Membrane protein PTM1 (PTM1), Saccharomyces cerevisiae [P32857]

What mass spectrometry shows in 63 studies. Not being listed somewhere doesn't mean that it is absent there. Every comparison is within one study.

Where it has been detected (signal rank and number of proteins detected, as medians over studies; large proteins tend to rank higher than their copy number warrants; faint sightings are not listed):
- colonies	rank 1400 of 2500 (1 study)
- cultured cells	rank 1700 of 3500 (52 studies, middle half 1400 to 2000)
- meiotic cells	rank 1800 of 2600 (1 study)

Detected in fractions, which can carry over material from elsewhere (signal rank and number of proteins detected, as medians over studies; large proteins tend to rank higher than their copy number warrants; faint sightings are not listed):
- cultured cells, 24,000 g pellet	rank 270 of 3400 (1 study)
- cultured cells, 12,000 g pellet	rank 370 of 3600 (1 study)
- cultured cells, 78,000 g pellet	rank 550 of 2800 (1 study)
- cultured cells, ER membranes, Rtn1 immunoisolation	rank 520 of 2300 (1 study)
- cultured cells, ER membranes, Elo3 immunoisolation	rank 530 of 2100 (1 study)
- cultured cells, insoluble fraction	rank 720 of 3300 (1 study)
- cultured cells, 6,000 g pellet	rank 1100 of 4000 (1 study)

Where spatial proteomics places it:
- Golgi apparatus	yeast cells

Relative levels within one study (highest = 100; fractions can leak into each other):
- fractions of cultured cells: 24,000 g pellet 100, 12,000 g pellet 75, 78,000 g pellet 34, 6,000 g pellet 26, down to 3,000 g pellet 14

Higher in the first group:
- Saccharomyces cerevisiae cells grown in synthetic complete glucose medium | ups1Δ vs wild type | 1.6× (n=4)
- vacuoles isolated from Saccharomyces cerevisiae cells | vps1 deletion vs wild type | 4.3× (n=3)

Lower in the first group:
- clarified lysate of Saccharomyces cerevisiae BY4742 cells from log-phase culture | desiccated and rehydrated soluble fraction vs total lysate | 1.5× (n=3)

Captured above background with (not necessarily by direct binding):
- anti-GFP pull-downs from rapamycin-treated Saccharomyces cerevisiae cells | eGFP-Atg8 pull-down (wild-type Ede1) vs untagged control | 2.9× (n=4)
- anti-GFP pull-downs from rapamycin-treated Saccharomyces cerevisiae cells | eGFP-Atg8 pull-down (Ede1 AIM mutant) vs untagged control | 2.4× (n=4)
- cobalt-affinity pull-downs from UV-irradiated Saccharomyces cerevisiae W303 cells | His-Hsc82 pull-down vs untagged strain pull-down | quantified only in His-Hsc82 WT (n=3)
- anti-GFP pull-downs from Saccharomyces cerevisiae cells grown in galactose medium | Hsp78-GFP pull-down vs control pull-down | quantified only in WT Hsp78-GFP (n=4)
- anti-ALFA pull-downs from Saccharomyces cerevisiae cells | ALFA-tagged Lcb1 lacking transmembrane helix 1 pull-down vs untagged control pull-down | 2.6× (n=3)
- GFP-Trap pull-downs from baker's yeast cells | Pwp2-GFP pull-down vs GFP alone, both with b2-DHFR clogger induced | quantified only in Pwp2 clogger (n=4)

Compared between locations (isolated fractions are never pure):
- Saccharomyces cerevisiae cells expressing Elo3 bait grown in SCD complete medium | Elo3-isolated ER membranes vs whole cell lysate | 16× higher (n=3)
- Saccharomyces cerevisiae cells expressing Rtn1 bait grown in SCD complete medium | Rtn1-isolated ER membranes vs whole cell lysate | 17× higher (n=3)